**spoVG (Putative septation protein SpoVG), Clostridioides difficile [Q181B5]**

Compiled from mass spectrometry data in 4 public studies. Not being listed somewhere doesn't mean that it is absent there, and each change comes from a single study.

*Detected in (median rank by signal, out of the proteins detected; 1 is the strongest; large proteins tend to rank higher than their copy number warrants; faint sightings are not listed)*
  cultured cells (Clostridioides difficile with Agathobacter rectalis); #110 of 1700 (1 study)
  cultured cells; #270 of 1600 (3 studies, 64 to 270)

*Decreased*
  spores vs vegetative cells — spores of Clostridioides difficile 630 vs vegetative cells of Clostridioides difficile 630 grown in culture — 24x (n=3)